**Pseudomonas putida PP_4586 (M61 glycyl aminopeptidase)**

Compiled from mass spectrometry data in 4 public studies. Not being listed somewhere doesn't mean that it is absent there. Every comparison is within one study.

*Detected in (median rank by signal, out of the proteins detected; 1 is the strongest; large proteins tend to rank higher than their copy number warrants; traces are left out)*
• cultured cells [no. 1400 of 3700 (1 study)]

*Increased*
• 24 h vs 8 h in tubes, in Pseudomonas putida KT2440 engineered strain 2595: 2.2× (n=3)

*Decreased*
• L-malate added to D-alanine vs D-alanine alone, in engineered Pseudomonas putida KT2440 strain grown in M9 minimal medium: 2.8× (n=3)
• isoprenol vs no isoprenol, in Pseudomonas putida KT2440 strain HGL0640 cultured in M9 glucose medium: 7.3× (n=3)